Title: Vitis vinifera glucan endo-1,3-beta-D-glucosidase (VIT_13s0019g01180)

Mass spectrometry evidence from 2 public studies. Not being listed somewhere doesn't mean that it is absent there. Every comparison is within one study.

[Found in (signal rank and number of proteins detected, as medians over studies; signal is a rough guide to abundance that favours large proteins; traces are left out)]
* leaf petiole (Vitis vinifera with Grapevine red blotch virus) [#1000 of 4000 (1 study)]
* leaf petiole [#1300 of 3900 (1 study)]

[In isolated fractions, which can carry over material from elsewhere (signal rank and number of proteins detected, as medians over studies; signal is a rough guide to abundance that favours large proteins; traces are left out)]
* leaf, apoplastic fluid [#33 of 280 (1 study)]